## Saccharomyces cerevisiae SMF2 Manganese transporter SMF2 [P38778]

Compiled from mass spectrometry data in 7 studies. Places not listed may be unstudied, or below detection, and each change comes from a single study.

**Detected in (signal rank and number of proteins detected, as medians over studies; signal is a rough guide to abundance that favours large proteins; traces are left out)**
cultured cells [no. 2300 of 3900 (3 studies, 2300 to 2900)]

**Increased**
vacuoles isolated from Saccharomyces cerevisiae cells; vps1 deletion vs wild type: 6.2× (n=3)

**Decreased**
clarified lysate of Saccharomyces cerevisiae BY4742 cells from log-phase culture; desiccated and rehydrated soluble fraction vs total lysate: 2.4× (n=3)
whole-cell lysates of W303 yeast expressing V5-Pdr3; PSD1 overexpression import stress vs no stress: 1.6× (n=3)

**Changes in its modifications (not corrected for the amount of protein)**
S502 phosphorylation (P38778): Saccharomyces cerevisiae cells grown in synthetic dextrose complete medium; rapamycin for 1 h vs untreated, in npr1 deletion cells: 1.6× higher (n=3)